NRBP1 proximity partners identified by BioID in human MDA-MB-231 triple-negative breast cancer cells

NRBP1 is a multidomain pseudokinase with a BC box, a motif that recruits the elongin B/C adaptor used by cullin-RING ubiquitin ligases. To find proteins near NRBP1 in living cells, MDA-MB-231 triple-negative breast cancer cells stably expressed NRBP1 fused to the promiscuous biotin ligase BioID2 and were given biotin for 20 hours. Biotinylated proteins were then captured on streptavidin beads and compared with pull-downs from cells expressing BioID2 alone.

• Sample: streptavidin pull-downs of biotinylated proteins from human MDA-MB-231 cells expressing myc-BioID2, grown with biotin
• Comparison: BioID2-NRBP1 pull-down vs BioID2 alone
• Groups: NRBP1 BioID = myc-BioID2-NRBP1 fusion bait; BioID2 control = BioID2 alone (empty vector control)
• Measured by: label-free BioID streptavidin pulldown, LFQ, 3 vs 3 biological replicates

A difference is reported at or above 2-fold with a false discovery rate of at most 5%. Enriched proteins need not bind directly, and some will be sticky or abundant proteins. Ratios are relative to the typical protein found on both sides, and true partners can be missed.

Of 1420 proteins compared, 31 were enriched.

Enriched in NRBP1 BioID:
{"gene": "NRBP1", "name": "Nuclear receptor-binding protein", "factor": "6000x", "consistent_replicates": "3/3"}
{"gene": "TSC22D4", "name": "TSC22 domain family protein 4", "factor": "610x", "consistent_replicates": "3/3"}
{"gene": "ELOB", "name": "Elongin-B", "factor": "220x", "consistent_replicates": "3/3"}
{"gene": "ELOC", "name": "Elongin-C", "factor": "170x", "consistent_replicates": "3/3"}
{"gene": "TXNL1", "name": "Thioredoxin-like protein 1", "factor": "120x", "consistent_replicates": "3/3"}
{"gene": "TSC22D1", "name": "TSC22 domain family protein 1", "factor": "64x", "consistent_replicates": "3/3"}
{"gene": "NACA", "name": "Nascent polypeptide-associated complex subunit alpha, muscle-specific form", "factor": "8.1x", "consistent_replicates": "3/3"}
{"gene": "PFN2", "name": "Profilin-2", "factor": "6.4x", "consistent_replicates": "3/3"}
{"gene": "CFL1", "name": "Cofilin-1", "factor": "5.8x", "consistent_replicates": "3/3"}
{"gene": "RPS25", "name": "Small ribosomal subunit protein eS25", "factor": "5.6x", "consistent_replicates": "2/2"}
{"gene": "ARGLU1", "name": "Arginine and glutamate-rich protein 1", "factor": "5.5x", "consistent_replicates": "3/3"}
{"gene": "PPIA", "name": "Peptidyl-prolyl cis-trans isomerase A", "factor": "5.1x", "consistent_replicates": "3/3"}
{"gene": "PRDX2", "name": "Peroxiredoxin-2", "factor": "5.1x", "consistent_replicates": "3/3"}
{"gene": "AGO3/AGO4", "name": "Protein argonaute-3", "factor": "5x", "consistent_replicates": "2/2"}
{"gene": "PARK7", "name": "Parkinson disease protein 7", "factor": "4.5x", "consistent_replicates": "3/3"}
{"gene": "TNRC6A", "name": "Trinucleotide repeat-containing gene 6A protein", "factor": "4.5x", "consistent_replicates": "3/3"}
{"gene": "PRDX1", "name": "Peroxiredoxin-1", "factor": "3.9x", "consistent_replicates": "3/3"}
{"gene": "TAB2", "name": "TGF-beta-activated kinase 1 and MAP3K7-binding protein 2", "factor": "3.8x", "consistent_replicates": "3/3"}
{"gene": "DCUN1D4", "name": "DCN1-like protein 4", "factor": "3.6x", "consistent_replicates": "3/3"}
{"gene": "PRDX3", "name": "Thioredoxin-dependent peroxide reductase, mitochondrial", "factor": "3.5x", "consistent_replicates": "3/3"}
{"gene": "PSMD1", "name": "26S proteasome non-ATPase regulatory subunit 1", "factor": "3.3x", "consistent_replicates": "3/3"}
{"gene": "ZC3HAV1L", "name": "Zinc finger CCCH-type antiviral protein 1-like", "factor": "3.2x", "consistent_replicates": "2/2"}
{"gene": "PPP2R2A", "name": "Serine/threonine-protein phosphatase 2A 55 kDa regulatory subunit B alpha isoform", "factor": "3.2x", "consistent_replicates": "3/3"}
{"gene": "CDC20", "name": "Cell division cycle protein 20 homolog", "factor": "3x", "consistent_replicates": "3/3"}
{"gene": "DNAJB6", "name": "DnaJ homolog subfamily B member 6", "factor": "3x", "consistent_replicates": "3/3"}
{"gene": "DLD", "name": "Dihydrolipoyl dehydrogenase, mitochondrial", "factor": "3x", "consistent_replicates": "2/2"}
{"gene": "ALPK3", "name": "Alpha-protein kinase 3", "factor": "2.9x", "consistent_replicates": "3/3"}
{"gene": "PALLD", "name": "Palladin", "factor": "2.9x", "consistent_replicates": "3/3"}
{"gene": "ATP5F1A", "name": "ATP synthase F(1) complex subunit alpha, mitochondrial", "factor": "2.8x", "consistent_replicates": "3/3"}
{"gene": "RPL11", "name": "Large ribosomal subunit protein uL5", "factor": "2.6x", "consistent_replicates": "3/3"}
{"gene": "PCMT1", "name": "Protein-L-isoaspartate(D-aspartate) O-methyltransferase", "factor": "2.5x", "consistent_replicates": "3/3"}

Apart from the bait itself, the strongest enrichments are TSC22D4, elongin B and elongin C, followed by TXNL1 and TSC22D1; the elongins fit NRBP1's BC box and the TSC22 proteins fit its known association with TSC22-family proteins. Proximity labelling marks neighbouring proteins as well as direct binders, so enrichment alone does not prove a physical interaction.